**UV-dependent protein capture by a photo-crosslinking indole-3-acetic acid probe in human epithelial cancer cells (1 to 179 of 359)**

Live human epithelial cancer cells were given an indole-3-acetic acid analogue, modelled on a gut-bacterial tryptophan metabolite, that carries a photo-activatable crosslinker and an alkyne handle. One set of dishes was UV-irradiated to crosslink the probe to nearby proteins and the other was not. After lysis, probe-bound proteins were clicked to biotin and enriched on neutravidin beads. Comparing the two isolates proteins that depend on covalent photo-capture rather than on non-covalent or bead background.

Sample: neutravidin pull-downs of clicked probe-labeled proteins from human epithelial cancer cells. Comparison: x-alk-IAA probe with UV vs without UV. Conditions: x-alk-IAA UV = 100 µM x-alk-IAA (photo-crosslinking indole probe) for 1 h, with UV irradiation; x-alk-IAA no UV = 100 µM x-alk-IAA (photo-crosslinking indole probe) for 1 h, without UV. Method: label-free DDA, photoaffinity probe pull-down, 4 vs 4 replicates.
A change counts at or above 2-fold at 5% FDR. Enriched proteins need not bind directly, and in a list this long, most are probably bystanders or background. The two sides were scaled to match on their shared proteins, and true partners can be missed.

Of 1456 proteins tested, 359 were enriched.

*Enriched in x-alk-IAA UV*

| symbol | description | factor | same direction in | q |
| --- | --- | --- | --- | --- |
| SLC25A20 | Mitochondrial carnitine/acylcarnitine carrier protein | 85× | 4/4 | 6e-08 |
| ECH1 | Delta(3,5)-Delta(2,4)-dienoyl-CoA isomerase, mitochondrial | 64× | 4/4 | 5e-09 |
| MLKL | Mixed lineage kinase domain-like protein | 58× | 4/4 | 3e-06 |
| TMEM97 | Sigma intracellular receptor 2 | 52× | 4/4 | 8e-06 |
| VDAC1 | Non-selective voltage-gated ion channel VDAC1 | 45× | 4/4 | 3e-09 |
| EPHX1 | Epoxide hydrolase 1 | 34× | 4/4 | 2e-07 |
| CTSD | Cathepsin D | 33× | 4/4 | 5e-08 |
| VDAC3 | Non-selective voltage-gated ion channel VDAC3 | 29× | 4/4 | 5e-06 |
| SLC4A2 | Anion exchange protein 2 | 29× | 3/3 | 9e-05 |
| UGT1A6 | UDP-glucuronosyltransferase 1A6 | 28× | 4/4 | 3e-09 |
| LPCAT2 | Lysophosphatidylcholine acyltransferase 2 | 27× | 4/4 | 2e-05 |
| UGT1A8 | UDP-glucuronosyltransferase 1A8 | 25× | 4/4 | 1e-08 |
| UGT1A10 | UDP-glucuronosyltransferase 1A10 | 25× | 4/4 | 3e-09 |
| TMEM62 | Transmembrane protein 62 | 23× | 4/4 | 6e-08 |
| KDELR1 | ER lumen protein-retaining receptor 1 | 22× | 4/4 | 7e-07 |
| WLS | Protein wntless homolog | 19× | 4/4 | 3e-09 |
| TRAM1 | Translocating chain-associated membrane protein 1 | 17× | 4/4 | 2e-08 |
| PON2 | Paraoxonase 2, isoform CRA_a | 17× | 4/4 | 4e-06 |
| VDAC2 | Voltage-dependent anion-selective channel protein 2 | 14× | 4/4 | 3e-09 |
| LPCAT3 | Lysophospholipid acyltransferase 5 | 13× | 4/4 | 9e-08 |
| TGOLN2 | Trans-Golgi network integral membrane protein 2 | 13× | 4/4 | 0.0003 |
| ZMPSTE24 | CAAX prenyl protease 1 homolog | 12× | 4/4 | 1e-07 |
| SCCPDH | Saccharopine dehydrogenase-like oxidoreductase | 12× | 4/4 | 1e-06 |
| ENDOD1 | Endonuclease domain-containing 1 protein | 12× | 4/4 | 0.002 |
| FDFT1 | Squalene synthase | 12× | 4/4 | 9e-08 |
| UQCC6 | Ubiquinol-cytochrome c reductase complex assembly factor 6 | 12× | 4/4 | 5e-05 |
| KDELR2 | ER lumen protein-retaining receptor 2 | 11× | 4/4 | 0.0008 |
| PCYOX1 | Prenylcysteine oxidase 1 | 11× | 4/4 | 3e-08 |
| SLC35B2 | Adenosine 3'-phospho 5'-phosphosulfate transporter 1 | 10× | 4/4 | 4e-08 |
| OSBPL2 | Oxysterol-binding protein-related protein 2 | 9.4× | 4/4 | 3e-07 |
| CLPTM1 | Putative lipid scramblase CLPTM1 | 8.9× | 4/4 | 9e-08 |
| RDH13 | Retinol dehydrogenase 13 | 8.6× | 3/3 | 0.001 |
| POR | NADPH--cytochrome P450 reductase | 8.5× | 4/4 | 1e-07 |
| TSPO | Putative peripheral benzodiazepine receptor-related protein | 8.3× | 4/4 | 1e-07 |
| BRI3BP | BRI3-binding protein | 8.3× | 4/4 | 2e-06 |
| OCIAD2 | OCIA domain-containing protein 2 | 8.1× | 4/4 | 0.007 |
| SCARB2 | Lysosome membrane protein 2 | 8× | 4/4 | 1e-07 |
| SLC16A3 | Monocarboxylate transporter 4 | 7.7× | 4/4 | 0.0002 |
| SPTLC1 | Serine palmitoyltransferase 1 | 7.5× | 4/4 | 3e-05 |
| ATP13A1 | Endoplasmic reticulum transmembrane helix translocase | 7.3× | 4/4 | 2e-06 |
| LSS | Lanosterol synthase | 7× | 4/4 | 3e-07 |
| LDAH | Lipid droplet-associated hydrolase | 6.5× | 4/4 | 0.0007 |
| IDH2 | Isocitrate dehydrogenase [NADP], mitochondrial | 6.5× | 4/4 | 2e-06 |
| UGT8 | 2-hydroxyacylsphingosine 1-beta-galactosyltransferase | 6.4× | 4/4 | 5e-05 |
| SEC11A | Signal peptidase complex catalytic subunit SEC11A | 6.3× | 4/4 | 9e-05 |
| DOLPP1 | Dolichyldiphosphatase 1 | 6.3× | 4/4 | 9e-06 |
| HSD17B2 | 17-beta-hydroxysteroid dehydrogenase type 2 | 6.2× | 4/4 | 6e-08 |
| C16orf58 | UPF0420 protein C16orf58 | 6.1× | 4/4 | 0.0001 |
| HM13 | Signal peptide peptidase | 6.1× | 4/4 | 4e-08 |
| SGPL1 | Sphingosine-1-phosphate lyase 1 | 5.8× | 4/4 | 3e-07 |
| REEP6 | Receptor expression-enhancing protein 6 | 5.8× | 4/4 | 1e-05 |
| TM9SF3 | Transmembrane 9 superfamily member 3 | 5.8× | 4/4 | 7e-06 |
| SLC30A7 | Zinc transporter 7 | 5.8× | 4/4 | 6e-06 |
| GAR1 | H/ACA ribonucleoprotein complex subunit 1 | 5.7× | 4/4 | 0.003 |
| TMEM87A | Transmembrane protein 87A | 5.6× | 4/4 | 3e-06 |
| SRPRB | Signal recognition particle receptor subunit beta | 5.6× | 4/4 | 7e-06 |
| CERS2 | Ceramide synthase 2 | 5.5× | 4/4 | 2e-05 |
| MFSD10 | Major facilitator superfamily domain-containing protein 10 | 5.5× | 4/4 | 1e-07 |
| PNPLA2 | Patatin-like phospholipase domain-containing protein 2 | 5.1× | 4/4 | 0.0001 |
| PES1 | Pescadillo homolog | 5.1× | 4/4 | 0.007 |
| TMED10 | Transmembrane emp24 domain-containing protein 10 | 5.1× | 4/4 | 2e-06 |
| PIGU | GPI-anchor transamidase component PIGU | 5× | 4/4 | 1e-05 |
| BCAP31 | B-cell receptor-associated protein 31 | 4.8× | 4/4 | 8e-07 |
| RPN1 | Dolichyl-diphosphooligosaccharide--protein glycosyltransferase subunit 1 | 4.8× | 4/4 | 1e-05 |
| SLC25A10 | Mitochondrial dicarboxylate carrier | 4.8× | 4/4 | 0.01 |
| DERL1 | Derlin-1 | 4.7× | 4/4 | 2e-07 |
| SLC44A4 | Choline transporter-like protein 4 | 4.6× | 4/4 | 0.0003 |
| SPCS2 | Signal peptidase complex subunit 2 | 4.5× | 4/4 | 2e-05 |
| GOLT1B | Vesicle transport protein GOT1B | 4.5× | 4/4 | 9e-06 |
| SCD | Stearoyl-CoA desaturase | 4.4× | 4/4 | 2e-05 |
| ERMP1 | Endoplasmic reticulum metallopeptidase 1 | 4.4× | 4/4 | 7e-07 |
| PROM1 | Prominin-1 | 4.3× | 4/4 | 0.0002 |
| TM9SF4 | Transmembrane 9 superfamily member 4 | 4.3× | 4/4 | 0.0009 |
| MCM6 | DNA replication licensing factor MCM6 | 4.2× | 4/4 | 0.001 |
| SLC44A2 | Choline transporter-like protein 2 | 4.2× | 4/4 | 0.002 |
| HACD3 | Very-long-chain (3R)-3-hydroxyacyl-CoA dehydratase 3 | 4.2× | 4/4 | 9e-06 |
| TMX2 | Thioredoxin-related transmembrane protein 2 | 4.2× | 4/4 | 1e-05 |
| FARP1 | FERM, RhoGEF and pleckstrin domain-containing protein 1 | 4.1× | 4/4 | 4e-05 |
| STT3A | Dolichyl-diphosphooligosaccharide--protein glycosyltransferase subunit STT3A | 4.1× | 4/4 | 2e-06 |
| VKORC1L1 | Vitamin K epoxide reductase complex subunit 1-like protein 1 | 3.9× | 4/4 | 0.01 |
| TBL2 | Transducin beta-like protein 2 | 3.9× | 4/4 | 0.003 |
| TM9SF2 | Transmembrane 9 superfamily member 2 | 3.9× | 4/4 | 0.0003 |
| UNC93B1 | Protein unc-93 homolog B1 | 3.9× | 4/4 | 0.0001 |
| HADHA | Trifunctional enzyme subunit alpha, mitochondrial | 3.8× | 4/4 | 3e-06 |
| GCNT3 | Beta-1,3-galactosyl-O-glycosyl-glycoprotein beta-1,6-N-acetylglucosaminyltransferase 3 | 3.7× | 4/4 | 0.0005 |
| SLC22A18 | Solute carrier family 22 (Organic cation transporter), member 18, isoform CRA_a | 3.7× | 4/4 | 2e-06 |
| ALG1 | Chitobiosyldiphosphodolichol beta-mannosyltransferase | 3.6× | 4/4 | 6e-06 |
| MBOAT7 | Membrane-bound acylglycerophosphatidylinositol O-acyltransferase MBOAT7 | 3.6× | 4/4 | 1e-07 |
| SHMT1 | Serine hydroxymethyltransferase, cytosolic | 3.6× | 4/4 | 0.0002 |

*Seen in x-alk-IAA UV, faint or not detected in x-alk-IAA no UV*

| gene name | protein name | replicates detected |
| --- | --- | --- |
| AZGP1 | Zinc-alpha-2-glycoprotein | 4/4 |
| NENF | Neudesin | 4/4 |
| TMEM205 | Transmembrane protein 205 | 4/4 |
| GPR107 | G protein-coupled receptor 107, isoform CRA_c | 4/4 |
| NDC1 | Nucleoporin NDC1 | 4/4 |
| ALDH3A2 | Aldehyde dehydrogenase family 3 member A2 | 4/4 |
| MAOA | Amine oxidase [flavin-containing] A | 4/4 |
| ANKLE2 | Ankyrin repeat and LEM domain-containing protein 2 | 4/4 |
| SCAMP2 | Secretory carrier-associated membrane protein 2 | 4/4 |
| TMEM41B | Transmembrane protein 41B | 4/4 |
| SSR1 | Translocon-associated protein subunit alpha | 4/4 |
| TIMM17B | Mitochondrial import inner membrane translocase subunit Tim17-B | 4/4 |
| KDELR3 | ER lumen protein-retaining receptor 3 | 4/4 |
| SLC41A3 | Solute carrier family 41 member 3 | 4/4 |
| SCARB1 | SCARB1 protein | 4/4 |
| M6PR | Cation-dependent mannose-6-phosphate receptor | 4/4 |
| DHRS1 | Dehydrogenase/reductase SDR family member 1 | 4/4 |
| ADPGK | ADP-dependent glucokinase | 4/4 |
| GPAA1 | GPI-anchor transamidase component GPAA1 | 4/4 |
| MT-CO3 | Cytochrome c oxidase subunit 3 | 4/4 |
| SLC35F2 | Solute carrier family 35 member F2 | 4/4 |
| TMEM126A | Transmembrane protein 126A | 4/4 |
| TMPPE | Transmembrane protein with metallophosphoesterase domain | 4/4 |
| HSD17B11 | Estradiol 17-beta-dehydrogenase 11 | 4/4 |
| MFSD5 | Molybdate-anion transporter | 4/4 |
| NUCB1 | Nucleobindin-1 | 4/4 |
| ADRA2A | Alpha-2A adrenergic receptor | 4/4 |
| NIPA2 | Magnesium transporter NIPA2 | 4/4 |
| METTL7A | Methyltransferase-like protein 7A | 4/4 |
| PSAP | Prosaposin | 4/4 |
| TEX264 | Testis-expressed protein 264 | 4/4 |
| CDS2 | Phosphatidate cytidylyltransferase 2 | 4/4 |
| CPOX | Oxygen-dependent coproporphyrinogen-III oxidase, mitochondrial | 4/4 |
| POC1B-GALNT4 | Protein POC1B-GALNT4 | 4/4 |
| HLA-B | HLA class I histocompatibility antigen, B alpha chain | 4/4 |
| GHITM | Growth hormone-inducible transmembrane protein | 4/4 |
| KDSR | 3-ketodihydrosphingosine reductase | 4/4 |
| MTX2 | Metaxin-2 | 4/4 |
| SOAT1 | Sterol O-acyltransferase 1 | 4/4 |
| OPA3 | Optic atrophy 3 protein | 4/4 |
| PTGR2 | Prostaglandin reductase 2 | 4/4 |
| SEC62 | Translocation protein SEC62 | 4/4 |
| EI24 | Etoposide-induced protein 2.4 homolog | 4/4 |
| NPTN | Neuroplastin | 4/4 |
| SIGMAR1 | Sigma non-opioid intracellular receptor 1 | 4/4 |
| CTSA | Lysosomal protective protein | 4/4 |
| AIFM2 | Ferroptosis suppressor protein 1 | 4/4 |
| ADGRG1 | Adhesion G-protein coupled receptor G1 | 4/4 |
| VMP1 | Vacuole membrane protein 1 | 4/4 |
| TMEM43 | Transmembrane protein 43 | 4/4 |
| UQCRQ | Cytochrome b-c1 complex subunit 8 | 4/4 |
| FAR1 | Fatty acyl-CoA reductase 1 | 4/4 |
| ABCG2 | Broad substrate specificity ATP-binding cassette transporter ABCG2 | 4/4 |
| TMEM199 | Transmembrane protein 199 | 4/4 |
| PPARG | Peroxisome proliferator-activated receptor gamma | 4/4 |
| SYS1 | Protein SYS1 homolog | 4/4 |
| PNPLA6 | Patatin-like phospholipase domain-containing protein 6 | 4/4 |
| TSPAN15 | Tetraspanin-15 | 4/4 |
| APP | Gamma-secretase C-terminal fragment 59 | 4/4 |
| GPR108 | Protein GPR108 | 4/4 |
| ABCD1 | ATP-binding cassette sub-family D member 1 | 4/4 |
| RETREG3 | Reticulophagy regulator 3 | 4/4 |
| ADAM10 | Disintegrin and metalloproteinase domain-containing protein 10 | 4/4 |
| SYVN1 | E3 ubiquitin-protein ligase synoviolin | 4/4 |
| SNRPC | U1 small nuclear ribonucleoprotein C | 4/4 |
| MAOB | Amine oxidase [flavin-containing] B | 4/4 |
| SLC30A5 | Proton-coupled zinc antiporter SLC30A5 | 4/4 |
| TMUB1 | Transmembrane and ubiquitin-like domain-containing protein 1 | 4/4 |
| LMAN2 | Vesicular integral-membrane protein VIP36 | 4/4 |
| VAT1 | Synaptic vesicle membrane protein VAT-1 homolog | 4/4 |
| CDS1 | Phosphatidate cytidylyltransferase 1 | 4/4 |
| TSPAN14 | Tetraspanin-14 | 4/4 |
| NPC1 | NPC intracellular cholesterol transporter 1 | 4/4 |
| TLCD1 | TLC domain-containing protein 1 | 4/4 |
| COQ8B | Atypical kinase COQ8B, mitochondrial | 4/4 |
| SLC38A2 | Sodium-coupled neutral amino acid symporter 2 | 4/4 |
| TMEM165 | Putative divalent cation/proton antiporter TMEM165 | 4/4 |
| ICMT | Protein-S-isoprenylcysteine O-methyltransferase | 4/4 |
| MTDH | Protein LYRIC | 4/4 |
| YIF1A | Protein YIF1A | 4/4 |
| PON3 | Serum paraoxonase/lactonase 3 | 4/4 |
| MTCH1 | Mitochondrial carrier homolog 1 | 4/4 |
| DPY19L4 | Probable C-mannosyltransferase DPY19L4 | 4/4 |
| IER3IP1 | Immediate early response 3-interacting protein 1 | 4/4 |
| NCLN | Nicalin | 4/4 |
| PTDSS2 | Phosphatidylserine synthase 2 | 4/4 |
| TBXAS1 | HCG14925, isoform CRA_b | 4/4 |
| B2M | Beta-2-microglobulin | 4/4 |
| MARCHF6 | E3 ubiquitin-protein ligase MARCHF6 | 4/4 |
| SLC18B1 | MFS-type transporter SLC18B1 | 4/4 |

SLC25A20, ECH1, MLKL and TMEM97 are among the most UV-dependent captures, alongside VDAC channels, ER enzymes such as EPHX1 and the UGT1A family, and sterol-synthesis enzymes including FDFT1, SQLE and NSDHL. Most hits are integral membrane proteins of the ER, mitochondria and Golgi, which fits a small hydrophobic probe that partitions into membranes. Proximity crosslinking can capture abundant neighbours as well as true binders.